# GM3 d38:1

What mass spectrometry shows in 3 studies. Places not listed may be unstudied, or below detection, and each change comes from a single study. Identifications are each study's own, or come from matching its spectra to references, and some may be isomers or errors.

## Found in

- HEK293 cells (Homo sapiens); 1 study
- brain (Mus musculus); 1 study

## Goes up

- Alzheimer's disease vs control without dementia, in post-mortem human frontal cortex tissue: 5-fold (n=8)